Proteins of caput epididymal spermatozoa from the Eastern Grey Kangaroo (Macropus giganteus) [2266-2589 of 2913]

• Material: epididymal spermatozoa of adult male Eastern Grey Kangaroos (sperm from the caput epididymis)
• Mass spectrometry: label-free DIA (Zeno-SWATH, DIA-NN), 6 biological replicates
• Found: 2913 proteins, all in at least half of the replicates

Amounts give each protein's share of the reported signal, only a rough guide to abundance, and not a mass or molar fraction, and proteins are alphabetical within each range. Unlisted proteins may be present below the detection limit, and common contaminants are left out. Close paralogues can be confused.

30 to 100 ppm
Symbol	Protein id	Protein name	Matched species
A0A4X2JMW5	A0A4X2JMW5	E3 ubiquitin-protein ligase RNF170	Vombatus ursinus
AAAS	A0A4X2KRL8	Aladin	Vombatus ursinus
ABCA5	A0A6P5LQA5	Cholesterol transporter ABCA5	Phascolarctos cinereus
ABHD17A	A0A4X2LF15	palmitoyl-protein hydrolase	Vombatus ursinus
ABI1	A0A4X2M2E6	Abl interactor 1	Vombatus ursinus
ACAD10	A0A4X2MAD6	Acyl-CoA dehydrogenase family member 10	Vombatus ursinus
ACP2	A0A6P5M400	Lysosomal acid phosphatase	Phascolarctos cinereus
ACSS2	A0A4X2LTV2	Propionate--CoA ligase	Vombatus ursinus
ACTL6A	A0A4X2L2F6	Actin-like protein 6A	Vombatus ursinus
AGK	A0A6P5LDH6	Acylglycerol kinase, mitochondrial	Phascolarctos cinereus
AGO2	A0A4X2LSF7	Protein argonaute-2	Vombatus ursinus
AP3D1	A0A4X2LFB2	AP-3 complex subunit delta-1	Vombatus ursinus
ARFGAP3	A0A4X2KEG7	ADP-ribosylation factor GTPase-activating protein 3	Vombatus ursinus
ASNS	A0A4X2JUQ1	Asparagine synthetase [glutamine-hydrolyzing]	Vombatus ursinus
ATG5	A0A4X2KUN1	Autophagy protein 5	Vombatus ursinus
ATL3	A0A4X2KCU2	Atlastin GTPase 3	Vombatus ursinus
ATOX1	A0A6P5ICM1	Copper transport protein ATOX1	Phascolarctos cinereus
ATP6V0A4	A0A4X2L877	V-type proton ATPase subunit a	Vombatus ursinus
BDH2	A0A4X2K3M6	Dehydrogenase/reductase SDR family member 6	Vombatus ursinus
C5	A0A6P5KNE0	LOW QUALITY PROTEIN: complement C5	Phascolarctos cinereus
CALD1	A0A4X2KZQ8	Caldesmon 1	Vombatus ursinus
CAPRIN1	A0A4X2KW89	Cell cycle associated protein 1	Vombatus ursinus
CCDC173	A0A6P5KPB3	Coiled-coil domain-containing protein 173	Phascolarctos cinereus
CCDC47	A0A4X2KN37	PAT complex subunit CCDC47	Vombatus ursinus
CDS1	A0A4X2M782	Phosphatidate cytidylyltransferase	Vombatus ursinus
CFAP91	A0A4X2LES5	Cilia- and flagella-associated protein 91	Vombatus ursinus
CFAP97D1	A0A4X2M3X9	CFAP97 domain containing 1	Vombatus ursinus
CIMIP1	A0A4X2LGQ9	Ciliary microtubule inner protein 1	Vombatus ursinus
CLDN8	A0A6P5KAP2	Claudin	Phascolarctos cinereus
CLIC4	A0A4X2M1J6	Chloride intracellular channel protein	Vombatus ursinus
CNP	A0A6P5J252	2',3'-cyclic-nucleotide 3'-phosphodiesterase	Phascolarctos cinereus
CNPY3	A0A6P5JDZ6	Protein canopy homolog 3	Phascolarctos cinereus
COG5	A0A4X2KWS0	Conserved oligomeric Golgi complex subunit 5	Vombatus ursinus
COL6A3	A0A4X2M4Y9	Collagen alpha-3(VI) chain	Vombatus ursinus
COMT	A0A4X2L724	Catechol O-methyltransferase	Vombatus ursinus
CPSF7	A0A4X2K434	Cleavage and polyadenylation specificity factor subunit 7	Vombatus ursinus
CSDE1	A0A4X2KTR1	Cold shock domain-containing protein E1	Vombatus ursinus
CTSF	A0A6P5INZ8	Cathepsin F	Phascolarctos cinereus
CUL1	A0A4X2LC03	Cullin-1	Vombatus ursinus
DCTN4	A0A4X2KK65	Dynactin subunit 4	Vombatus ursinus
DDHD1	A0A4X2KIH3	DDHD domain containing 1	Vombatus ursinus
DIS3	A0A4X2KJU7	Exosome complex exonuclease RRP44	Vombatus ursinus
DNAH12	A0A6P5J191	Dynein axonemal heavy chain 12	Phascolarctos cinereus
DNAH5	A0A6P5M0T9	Dynein heavy chain 5, axonemal isoform X1	Phascolarctos cinereus
DYSF	A0A4X2LT44	Dysferlin	Vombatus ursinus
EMILIN2	A0A6P5J548	EMILIN-2	Phascolarctos cinereus
EPN1	A0A4X2K414	Epsin 1	Vombatus ursinus
ERN1	A0A4X2KUE8	Serine/threonine-protein kinase/endoribonuclease IRE1	Vombatus ursinus
ESYT2	A0A4X2KSL1	Extended synaptotagmin-2	Vombatus ursinus
EXOC3	A0A4X2LWM3	Exocyst complex component 3	Vombatus ursinus
EXOC6B	A0A4X2JLQ5	Exocyst complex component	Vombatus ursinus
EXOC7	A0A4X2KQ96	Exocyst complex component 7	Vombatus ursinus
EXOC8	A0A6P5LHB5	Exocyst complex component 8	Phascolarctos cinereus
FAM151B	A0A4X2LQ99	Zinc finger FYVE domain-containing protein 16	Vombatus ursinus
FAM221A	A0A6P5KT71	Protein FAM221A	Phascolarctos cinereus
FSCN1	A0A4X2LPV2	Fascin	Vombatus ursinus
FUBP1	A0A4X2KYI6	Far upstream element-binding protein 1	Vombatus ursinus
GALE	A0A4X2M1W5	UDP-glucose 4-epimerase	Vombatus ursinus
GART	A0A4X2K691	Trifunctional purine biosynthetic protein adenosine-3	Vombatus ursinus
GFM1	A0A4X2LI67	Elongation factor G, mitochondrial	Vombatus ursinus
GGH	A0A6P5LPI0	folate gamma-glutamyl hydrolase	Phascolarctos cinereus
GMPPA	A0A4X2LHU6	GDP-mannose pyrophosphorylase A	Vombatus ursinus
GOLPH3	A0A4X2K253	Golgi phosphoprotein 3	Vombatus ursinus
GOLPH3L	A0A6P5LPH4	Golgi phosphoprotein 3-like	Phascolarctos cinereus
GOSR2	A0A4X2KRI8	Golgi SNAP receptor complex member 2	Vombatus ursinus
GPC4	A0A4X2K525	Glypican 4	Vombatus ursinus
GPHN	A0A6P5LWM7	Gephyrin	Phascolarctos cinereus
GRB2	A0A4X2KZQ7	Growth factor receptor-bound protein 2	Vombatus ursinus
HMOX2	A0A6P5JTH3	heme oxygenase (biliverdin-producing)	Phascolarctos cinereus
HPRT1	A0A4X2JWU9	Hypoxanthine phosphoribosyltransferase	Vombatus ursinus
HRG	A0A4X2LLC5	Histidine-rich glycoprotein	Vombatus ursinus
HSDL1	A0A4X2LU67	Inactive hydroxysteroid dehydrogenase-like protein 1	Vombatus ursinus
INPP5K	A0A6P5LVQ9	Inositol polyphosphate 5-phosphatase K isoform X1	Phascolarctos cinereus
IQCA1L	A0A6P5JJT8	IQ and AAA domain-containing protein 1-like isoform X1	Phascolarctos cinereus
IZUMO1	A0A6P5LNV6	Izumo sperm-egg fusion protein 1 isoform X1	Phascolarctos cinereus
LAMTOR3	A0A4X2LQA1	Ragulator complex protein LAMTOR3	Vombatus ursinus
LOC110193490	A0A6P5IFP4	medium-chain acyl-CoA ligase	Phascolarctos cinereus
LOC110194163	A0A6P5III8	Hyaluronidase	Phascolarctos cinereus
LOC110198396	A0A6P5J4N5	Tubulin gamma chain	Phascolarctos cinereus
LOC110202124	A0A6P5JKH4	Acidic leucine-rich nuclear phosphoprotein 32 family member	Phascolarctos cinereus
LOC110211222	A0A6P5KK36	isopentenyl-diphosphate Delta-isomerase	Phascolarctos cinereus
LOC110213567	A0A6P5KWD0	24-hydroxycholesterol 7-alpha-hydroxylase	Phascolarctos cinereus
LOC110216312	A0A6P5L7A2	RNA-binding protein Luc7-like	Phascolarctos cinereus
LOC110221504	A0A6P5M0V6	L-serine deaminase	Phascolarctos cinereus
LOC114043057	A0A4X2JS22	m7GpppN-mRNA hydrolase NUDT17	Vombatus ursinus
LOC114046165	A0A4X2JSK0	E3 SUMO-protein ligase RanBP2	Vombatus ursinus
LOC114049397	A0A4X2KTU7	Transport and Golgi organization protein 1 homolog	Vombatus ursinus
LOC114049682	A0A4X2JYG4	Tubulin-specific chaperone E	Vombatus ursinus
LOC114050521	A0A4X2LWU7	Anoctamin	Vombatus ursinus
LOC114051888	A0A4X2LUN4	P-type domain-containing protein	Vombatus ursinus
LOC114054079	A0A4X2L568	Hydroxyacid-oxoacid transhydrogenase, mitochondrial	Vombatus ursinus
LRGUK	A0A6P5LI64	Leucine-rich repeat and guanylate kinase domain-containing protein	Phascolarctos cinereus
LRRC51	A0A4X2M6R1	Leucine-rich repeat-containing protein 51	Vombatus ursinus
LSM3	A0A4X2LEN6	U6 snRNA-associated Sm-like protein LSm3	Vombatus ursinus
LYRM2	A0A6P5IBV4	LYR motif-containing protein 2	Phascolarctos cinereus
MAB21L3	A0A4X2KGN3	Mab-21 like 3	Vombatus ursinus
MAN1B1	A0A4X2K816	alpha-1,2-Mannosidase	Vombatus ursinus
MAP2K2	A0A4X2ME47	Dual specificity mitogen-activated protein kinase kinase 2	Vombatus ursinus
MAP4	A0A6P5L9L5	Microtubule-associated protein	Phascolarctos cinereus
MARS	A0A6P5KMW7	Methionine--tRNA ligase, cytoplasmic	Phascolarctos cinereus
MCEE	A0A6P5IT80	Methylmalonyl-CoA epimerase, mitochondrial	Phascolarctos cinereus
MECP2	A0A6P5JP33	Methyl-CpG-binding protein 2	Phascolarctos cinereus
METAP1	A0A4X2JR70	Methionine aminopeptidase	Vombatus ursinus
MFGE8	A0A4X2KK39	Milk fat globule EGF and factor V/VIII domain containing	Vombatus ursinus
MIA2	A0A6P5KQA8	Melanoma inhibitory activity protein 2	Phascolarctos cinereus
MLYCD	A0A4X2L8N3	Malonyl-CoA decarboxylase, mitochondrial	Vombatus ursinus
MMAB	A0A4X2KD50	Corrinoid adenosyltransferase MMAB	Vombatus ursinus
MMS19	A0A4X2LKQ2	MMS19 nucleotide excision repair protein	Vombatus ursinus
MRPL1	A0A6P5KHT9	Large ribosomal subunit protein uL1m	Phascolarctos cinereus
MTREX	A0A4X2LQU1	Exosome RNA helicase MTR4	Vombatus ursinus
MYO5B	A0A4X2JMZ9	Unconventional myosin-Vb	Vombatus ursinus
NADK2	A0A6P5L7F6	NAD kinase 2, mitochondrial	Phascolarctos cinereus
NBAS	A0A4X2MBU4	NBAS subunit of NRZ tethering complex	Vombatus ursinus
NCK1	A0A4X2KGK8	Cytoplasmic protein	Vombatus ursinus
NDUFB8	A0A4X2K261	NADH dehydrogenase [ubiquinone] 1 beta subcomplex subunit 8, mitochondrial	Vombatus ursinus
NUB1	A0A4X2KKA3	NEDD8 ultimate buster 1	Vombatus ursinus
NUP160	A0A4X2KTB8	Nucleoporin 160	Vombatus ursinus
NUP188	A0A4X2L052	Nucleoporin NUP188	Vombatus ursinus
NUP62	A0A6P5IL70	Nuclear pore glycoprotein p62	Phascolarctos cinereus
ODAD3	A0A4X2L162	Outer dynein arm docking complex subunit 3	Vombatus ursinus
OSBPL9	A0A4X2LQ43	Oxysterol-binding protein	Vombatus ursinus
OXA1L	A0A4X2LNJ9	OXA1L mitochondrial inner membrane protein	Vombatus ursinus
OXR1	A0A6P5IUH2	Oxidation resistance protein 1	Phascolarctos cinereus
P3H1	A0A6P5K2G6	procollagen-proline 3-dioxygenase	Phascolarctos cinereus
PAK2	A0A4X2KJT0	non-specific serine/threonine protein kinase	Vombatus ursinus
PCYOX1L	A0A4X2JQX2	Prenylcysteine oxidase 1 like	Vombatus ursinus
PDE12	A0A4X2JXN2	2',5'-phosphodiesterase 12	Vombatus ursinus
PDE1A	A0A4X2LIP1	Phosphodiesterase	Vombatus ursinus
PDE6D	A0A4X2M657	Retinal rod rhodopsin-sensitive cGMP 3',5'-cyclic phosphodiesterase subunit delta	Vombatus ursinus
PEX11A	A0A4X2KIN6	Peroxisomal biosis factor 11 alpha	Vombatus ursinus
PFDN6	A0A4X2LDE8	Prefoldin subunit 6	Vombatus ursinus
PGS1	A0A4X2KUA4	CDP-diacylglycerol--glycerol-3-phosphate 3-phosphatidyltransferase	Vombatus ursinus
PPM1A	A0A4X2LRY7	protein-serine/threonine phosphatase	Vombatus ursinus
PPM1B	A0A4X2LIF0	Protein phosphatase 1B	Vombatus ursinus
PPP2R5A	A0A6P5M4I9	Serine/threonine-protein phosphatase 2A 56 kDa regulatory subunit	Phascolarctos cinereus
PPP4R4	A0A4X2LY83	Serine/threonine-protein phosphatase 4 regulatory subunit 4	Vombatus ursinus
PPT1	A0A4X2JZR4	Palmitoyl-protein thioesterase 1	Vombatus ursinus
PRKAA1	A0A4X2JVK3	5'-AMP-activated protein kinase catalytic subunit alpha-1	Vombatus ursinus
PRKAG1	A0A6P5IT98	5'-AMP-activated protein kinase subunit gamma-1	Phascolarctos cinereus
PROM1	A0A6P5KUN8	Prominin-1 isoform X1	Phascolarctos cinereus
PTGDS	A0A4X2K741	Prostaglandin-H2 D-isomerase	Vombatus ursinus
PTPN11	A0A4X2K496	Tyrosine-protein phosphatase non-receptor type	Vombatus ursinus
PTRH2	A0A6P5KRY7	Peptidyl-tRNA hydrolase 2, mitochondrial	Phascolarctos cinereus
RAB13	A0A6P5KR64	Ras-related protein Rab-13	Phascolarctos cinereus
RAB32	A0A6P5K9P4	Ras-related protein Rab	Phascolarctos cinereus
RAB4A	A0A6P5LCQ4	Ras-related protein Rab-4	Phascolarctos cinereus
RAB5A	A0A4X2LU87	small monomeric GTPase	Vombatus ursinus
RAB5B	A0A4X2LZN9	small monomeric GTPase	Vombatus ursinus
RALGAPB	A0A4X2KZG8	Ral GTPase-activating protein subunit beta	Vombatus ursinus
RBBP9	A0A4X2KFX9	RB binding protein 9, serine hydrolase	Vombatus ursinus
RDH11	A0A4X2M2V1	NADP-retinol dehydrogenase	Vombatus ursinus
RELCH	A0A4X2LYC5	RAB11 binding and LisH domain, coiled-coil and HEAT repeat containing	Vombatus ursinus
REPS2	A0A6P5M3N2	RalBP1-associated Eps domain-containing protein 2 isoform X1	Phascolarctos cinereus
RHOT1	A0A6P5IA64	Mitochondrial Rho GTPase	Phascolarctos cinereus
RIDA	A0A6P5IRF9	2-iminobutanoate/2-iminopropanoate deaminase	Phascolarctos cinereus
RRBP1	A0A6P5KBF5	Ribosome-binding protein 1	Phascolarctos cinereus
SAAL1	A0A6P5LRE8	Protein SAAL1	Phascolarctos cinereus
SAE1	A0A6P5JIJ6	SUMO-activating enzyme subunit 1	Phascolarctos cinereus
SAMD15	A0A6P5KB77	Sterile alpha motif domain-containing protein 15	Phascolarctos cinereus
SCAMP3	A0A6P5KNJ8	Secretory carrier-associated membrane protein	Phascolarctos cinereus
SCYL1	A0A4X2JZA3	N-terminal kinase-like protein	Vombatus ursinus
SELENOF	A0A6P5KFU8	Selenoprotein F	Phascolarctos cinereus
SELENOT	A0A6P5JQY3	Selenoprotein T	Phascolarctos cinereus
SERBP1	A0A4X2KZU2	SERPINE1 mRNA binding protein 1	Vombatus ursinus
SLC2A3	A0A4X2LG64	Solute carrier family 2, facilitated glucose transporter member 3	Vombatus ursinus
SLC4A11	A0A4X2LL57	Solute carrier family 4 member 11	Vombatus ursinus
SMC1A	A0A6P5IP28	Structural maintenance of chromosomes protein	Phascolarctos cinereus
SPAG16	A0A6P5M147	Sperm-associated antigen 16 protein	Phascolarctos cinereus
SPTLC1	A0A6P5JG09	Serine palmitoyltransferase 1	Phascolarctos cinereus
SRP19	A0A4X2L761	Signal recognition particle 19 kDa protein	Vombatus ursinus
SRRT	A0A4X2JU19	Serrate RNA effector molecule homolog	Vombatus ursinus
SRSF9	A0A6P5M4X5	Serine/arginine-rich splicing factor 9	Phascolarctos cinereus
SSRP1	A0A4X2KBG3	FACT complex subunit SSRP1	Vombatus ursinus
STAT3	A0A4X2M3I4	Signal transducer and activator of transcription	Vombatus ursinus
STX18	A0A4X2LYQ5	Syntaxin-18	Vombatus ursinus
STX2	A0A4X2K6M6	Syntaxin-2	Vombatus ursinus
SUMO1	A0A4X2KGK2	Small ubiquitin-related modifier	Vombatus ursinus
TBC1D21	A0A4X2KWX0	TBC1 domain family member 21	Vombatus ursinus
TBL2	A0A6P5LVV1	Transducin beta-like protein 2	Phascolarctos cinereus
TEKTL1	A0A4X2M8G1	Coiled-coil domain containing 105	Vombatus ursinus
TNIK	A0A4X2L783	non-specific serine/threonine protein kinase	Vombatus ursinus
TPR	A0A6P5K424	Nucleoprotein TPR	Phascolarctos cinereus
TRA2B	A0A4X2JSS0	Transformer-2 protein homolog beta	Vombatus ursinus
TRNT1	A0A6P5IPU2	CCA tRNA nucleotidyltransferase 1, mitochondrial	Phascolarctos cinereus
TSSK2	A0A6P5L5X8	non-specific serine/threonine protein kinase	Phascolarctos cinereus
TTC7A	A0A4X2LGI1	Tetratricopeptide repeat protein 7A	Vombatus ursinus
TXNRD1	A0A6P5JZ30	Thioredoxin reductase 1, cytoplasmic	Phascolarctos cinereus
UBAC1	A0A4X2KGQ8	Ubiquitin-associated domain-containing protein 1	Vombatus ursinus
UBTD2	A0A6P5KTC9	Ubiquitin domain-containing protein 2	Phascolarctos cinereus
UNC45A	A0A4X2KA35	Unc-45 myosin chaperone A	Vombatus ursinus
UPF1	A0A4X2LDT1	Regulator of nonsense transcripts 1	Vombatus ursinus
USP11	A0A6P5JMA0	Ubiquitin carboxyl-terminal hydrolase	Phascolarctos cinereus
USP9X	A0A6P5ILA4	ubiquitinyl hydrolase 1	Phascolarctos cinereus
WDFY1	A0A6P5LPS4	WD repeat and FYVE domain-containing protein 1	Phascolarctos cinereus
WDR37	A0A4X2M9W8	WD repeat-containing protein 37	Vombatus ursinus
WDR63	A0A6P5KIG3	WD repeat-containing protein 63 isoform X1	Phascolarctos cinereus
XRCC6	A0A4X2JQY4	X-ray repair cross-complementing protein 6	Vombatus ursinus

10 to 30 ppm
Symbol	Protein id	Name	Organism
A0A4X2JUK4	A0A4X2JUK4	ADAM metallopeptidase domain 8	Vombatus ursinus
ACOT8	A0A4X2LE75	Acyl-coenzyme A thioesterase 8	Vombatus ursinus
ACTL9	A0A4X2M3T8	Actin like 9	Vombatus ursinus
AGL	A0A4X2JWH1	Glycogen debranching enzyme	Vombatus ursinus
AHSA1	A0A4X2LDU6	Activator of 90 kDa heat shock protein ATPase homolog 1	Vombatus ursinus
ANK1	A0A6P5IT13	Ankyrin-1	Phascolarctos cinereus
AP1G2	A0A4X2M7Q3	AP-1 complex subunit gamma	Vombatus ursinus
ARMC3	A0A4X2LXY2	Armadillo repeat containing 3	Vombatus ursinus
ARPC1B	A0A6P5M7Q6	Actin-related protein 2/3 complex subunit	Phascolarctos cinereus
ARRB1	A0A4X2LJP5	Beta-arrestin-1	Vombatus ursinus
ATP13A4	A0A6P5IGR0	Cation-transporting ATPase	Phascolarctos cinereus
ATP6V1C2	A0A6P5KTE2	V-type proton ATPase subunit C	Phascolarctos cinereus
ATP8B3	A0A4X2LEV9	Phospholipid-transporting ATPase	Vombatus ursinus
BUB3	A0A6P5IM63	Mitotic checkpoint protein BUB3	Phascolarctos cinereus
CACYBP	A0A4X2KCE4	Calcyclin-binding protein	Vombatus ursinus
CAPG	A0A4X2KPD5	Macrophage-capping protein	Vombatus ursinus
CAPN5	A0A6P5KJK9	LOW QUALITY PROTEIN: calpain-5	Phascolarctos cinereus
CARNMT1	A0A4X2LPF4	Carnosine N-methyltransferase	Vombatus ursinus
CARNS1	A0A6P5IP53	Carnosine synthase 1	Phascolarctos cinereus
CCDC146	A0A6P5K5B5	Coiled-coil domain-containing protein 146	Phascolarctos cinereus
CDH1	A0A6P5KJF4	Cadherin-1	Phascolarctos cinereus
CDK5	A0A4X2KDE4	Cyclin-dependent kinase 5	Vombatus ursinus
CFAP61	A0A6P5KAC7	Cilia- and flagella-associated protein 61 isoform X2	Phascolarctos cinereus
CFAP65	A0A6P5LLT4	LOW QUALITY PROTEIN: cilia- and flagella-associated protein 65	Phascolarctos cinereus
CHP1	A0A6P5M2Q3	LOW QUALITY PROTEIN: calcineurin B homologous protein 1	Phascolarctos cinereus
CLIC2	A0A4X2M2N5	Chloride intracellular channel protein	Vombatus ursinus
CLPB	A0A4X2LYX6	Mitochondrial disaggregase	Vombatus ursinus
CLTB	A0A4X2JWF3	Clathrin light chain	Vombatus ursinus
COG1	A0A6P5LIL8	Conserved oligomeric Golgi complex subunit 1	Phascolarctos cinereus
COG4	A0A6P5IKC8	Conserved oligomeric Golgi complex subunit 4	Phascolarctos cinereus
COL6A1	A0A6P5J3W9	Collagen alpha-1(VI) chain	Phascolarctos cinereus
COL6A2	A0A4X2M5C4	Collagen alpha-2(VI) chain	Vombatus ursinus
CPPED1	A0A6P5JRV6	Serine/threonine-protein phosphatase CPPED1	Phascolarctos cinereus
CUNH6orf163	A0A6P5JLM4	Uncharacterized protein C6orf163 homolog isoform X1	Phascolarctos cinereus
DCLK1	A0A6P5JSN7	Serine/threonine-protein kinase DCLK1	Phascolarctos cinereus
DRC7	A0A4X2MDJ0	Dynein regulatory complex subunit 7	Vombatus ursinus
EFHB	A0A4X2M655	EF-hand domain family member B	Vombatus ursinus
EPX	A0A4X2L956	Eosinophil peroxidase	Vombatus ursinus
ERGIC2	A0A4X2KAW7	Endoplasmic reticulum-Golgi intermediate compartment protein	Vombatus ursinus
ERMP1	A0A4X2KHB2	Endoplasmic reticulum metallopeptidase 1	Vombatus ursinus
FKBP14	A0A6P5KWL3	peptidylprolyl isomerase	Phascolarctos cinereus
GAPVD1	A0A6P5IMB2	GTPase-activating protein and VPS9 domain-containing protein 1	Phascolarctos cinereus
GAR1	A0A4X2KBI6	H/ACA ribonucleoprotein complex subunit	Vombatus ursinus
GBF1	A0A4X2JYE5	Golgi-specific brefeldin A-resistance guanine nucleotide exchange factor 1	Vombatus ursinus
GDPD3	A0A4X2KHB4	Lysophospholipase D GDPD3	Vombatus ursinus
GNPNAT1	A0A6P5JHG4	Glucosamine 6-phosphate N-acetyltransferase	Phascolarctos cinereus
GSTZ1	A0A4X2LFT7	Maleylacetoacetate isomerase	Vombatus ursinus
HDLBP	A0A6P5KJ61	Vigilin	Phascolarctos cinereus
HSPA13	A0A4X2LNE1	Heat shock 70 kDa protein 13	Vombatus ursinus
HSPG2	A0A6P5K0F7	Basement membrane-specific heparan sulfate proteoglycan core protein	Phascolarctos cinereus
HTRA1	A0A6P5JND7	Serine protease HTRA1	Phascolarctos cinereus
ILK	A0A4X2K7M6	Scaffold protein ILK	Vombatus ursinus
IMMT	A0A6P5J2I9	MICOS complex subunit MIC60	Phascolarctos cinereus
INTS8	A0A4X2LHI5	Integrator complex subunit 8	Vombatus ursinus
IQGAP1	A0A6P5L0S6	Ras GTPase-activating-like protein IQGAP1	Phascolarctos cinereus
ITIH1	A0A6P5IYP0	Inter-alpha-trypsin inhibitor heavy chain H1	Phascolarctos cinereus
LACTB	A0A4X2LJC0	Serine beta-lactamase-like protein LACTB, mitochondrial	Vombatus ursinus
LANCL2	A0A4X2LA10	LanC-like protein 2	Vombatus ursinus
LLGL2	A0A6P5LQC9	LLGL scribble cell polarity complex component 2	Phascolarctos cinereus
LOC110197543	A0A6P5J7T0	Inter-alpha-trypsin inhibitor heavy chain H4-like	Phascolarctos cinereus
LOC110219482	A0A6P5LJH3	Probable hydrolase PNKD	Phascolarctos cinereus
LOC114047643	A0A4X2KKV2	Enoyl reductase (ER) domain-containing protein	Vombatus ursinus
LOC114050461	A0A4X2JSM3	Family with sequence similarity 126 member A	Vombatus ursinus
LPIN3	A0A6P5L947	phosphatidate phosphatase	Phascolarctos cinereus
LRRC34	A0A6P5JRC6	Leucine-rich repeat-containing protein 34 isoform X1	Phascolarctos cinereus
LRRC71	A0A4X2L2I1	Leucine rich repeat containing 71	Vombatus ursinus
LYRM7	A0A6P5M3B5	Complex III assembly factor LYRM7	Phascolarctos cinereus
MANBA	A0A4X2JVD1	Beta-mannosidase	Vombatus ursinus
MAP1LC3A	A0A6P5KGZ7		Phascolarctos cinereus
MFAP4	A0A4X2K708	Microfibril-associated glycoprotein 4	Vombatus ursinus
MIPEP	A0A4X2LUI8	Mitochondrial intermediate peptidase	Vombatus ursinus
MIX23	A0A4X2K612	Protein MIX23	Vombatus ursinus
NAPG	A0A6P5K9D7	Gamma-soluble NSF attachment protein	Phascolarctos cinereus
NDUFB5	A0A6P5JXF7	NADH dehydrogenase [ubiquinone] 1 beta subcomplex subunit 5, mitochondrial	Phascolarctos cinereus
NEU1	A0A6P5J6T3	Sialidase-1	Phascolarctos cinereus
NIBAN2	A0A4X2LAY2	Niban apoptosis regulator 2	Vombatus ursinus
NUDT16L1	A0A4X2L1M6	Tudor-interacting repair regulator protein	Vombatus ursinus
NUP58	A0A4X2LZC1	Nucleoporin 58	Vombatus ursinus
OGN	A0A4X2LP15	Mimecan	Vombatus ursinus
PDAP1	A0A4X2LPA3	PDGFA associated protein 1	Vombatus ursinus
PELO	A0A4X2M3I0	Protein pelota homolog	Vombatus ursinus
PELP1	A0A4X2JSX2	Proline, glutamate and leucine rich protein 1	Vombatus ursinus
PEX1	A0A6P5KEH9	Peroxisomal ATPase PEX1	Phascolarctos cinereus
PIP4K2C	A0A4X2M1H5	Phosphatidylinositol 5-phosphate 4-kinase type-2 gamma	Vombatus ursinus
PISD	A0A6P5L1Z8	Phosphatidylserine decarboxylase proenzyme, mitochondrial	Phascolarctos cinereus
PITRM1	A0A4X2M076	Presequence protease, mitochondrial	Vombatus ursinus
PLG	A0A6P5KCC2	Plasminogen	Phascolarctos cinereus
POGLUT2	A0A4X2M772	Glycosyl transferase CAP10 domain-containing protein	Vombatus ursinus
PPIP5K2	A0A6P5J8D7	Inositol hexakisphosphate and diphosphoinositol-pentakisphosphate kinase	Phascolarctos cinereus
PPP2CB	A0A4X2L225	Serine/threonine-protein phosphatase	Vombatus ursinus
PPTC7	A0A4X2K2Q8	Protein phosphatase	Vombatus ursinus
PRELP	A0A6P5LJR4	LOW QUALITY PROTEIN: prolargin	Phascolarctos cinereus
PRKCD	A0A6P5J812	Protein kinase C delta type	Phascolarctos cinereus
PTCD3	A0A4X2KRY5	Small ribosomal subunit protein mS39	Vombatus ursinus
PURB	A0A4X2K672	Purine rich element binding protein B	Vombatus ursinus
QPCTL	A0A6P5JVF5	Glutaminyl-peptide cyclotransferase-like protein	Phascolarctos cinereus
RARS2	A0A4X2K7W8	Probable arginine--tRNA ligase, mitochondrial	Vombatus ursinus
RMND1	A0A4X2JYL2	Required for meiotic nuclear division 1 homolog	Vombatus ursinus
SAFB	A0A4X2M7C0	Scaffold attachment factor B	Vombatus ursinus
SEPTIN9	A0A4X2KXJ2	Septin 9	Vombatus ursinus
SERINC1	A0A4X2M7U5	Serine incorporator 1	Vombatus ursinus
SFN	A0A4X2KAU1	Stratifin	Vombatus ursinus
SH3GLB2	A0A4X2L019	Endophilin-B2	Vombatus ursinus
SLC25A27	A0A4X2KXS9	Mitochondrial uncoupling protein 4	Vombatus ursinus
SLC30A1	A0A6P5M187	Zinc transporter 1	Phascolarctos cinereus
SPEF2	A0A6P5KZH3	Sperm flagellar protein 2 isoform X1	Phascolarctos cinereus
SRC	A0A4X2L7B4	Tyrosine-protein kinase	Vombatus ursinus
STK11	A0A4X2LDL9	Serine/threonine-protein kinase STK11	Vombatus ursinus
STX4	A0A6P5M346	Syntaxin-4	Phascolarctos cinereus
SYNE3	A0A4X2KQ34	Nesprin-3	Vombatus ursinus
TES	A0A6P5JNK5	Testin	Phascolarctos cinereus
TEX10	A0A6P5KZ26	Testis-expressed protein 10 isoform X1	Phascolarctos cinereus
TIMM17B	A0A4X2KPD2	Mitochondrial import inner membrane translocase subunit TIM17	Vombatus ursinus
TIMM29	A0A4X2KE97	Translocase of inner mitochondrial membrane 29	Vombatus ursinus
TMEM141	A0A6P5JXR8	Transmembrane protein 141 isoform X2	Phascolarctos cinereus
TMEM214	A0A4X2LTC3	Transmembrane protein 214	Vombatus ursinus
TMOD3	A0A6P5JQJ3	Tropomodulin-3 isoform X1	Phascolarctos cinereus
TOR1A	A0A4X2KXD1	Torsin	Vombatus ursinus
TPD52L2	A0A6P5JUZ2	Tumor protein D54 isoform X8	Phascolarctos cinereus
TRAPPC6B	A0A4X2LMB3	Trafficking protein particle complex subunit 6B	Vombatus ursinus
TUBGCP6	A0A4X2JYV0	Gamma-tubulin complex component 6	Vombatus ursinus
UAP1L1	A0A4X2KFR1	UDP-N-acetylglucosamine pyrophosphorylase 1 like 1	Vombatus ursinus
VPS16	A0A4X2LYI2	Vacuolar protein sorting-associated protein 16 homolog	Vombatus ursinus
VPS45	A0A6P5LNJ1	Vacuolar protein sorting-associated protein 45	Phascolarctos cinereus
WDR44	A0A6P5IJR1	WD repeat-containing protein 44	Phascolarctos cinereus
WDR66	A0A6P5IUX7	Cilia- and flagella-associated protein 251	Phascolarctos cinereus
XYLB	A0A6P5JRN9	Xylulose kinase	Phascolarctos cinereus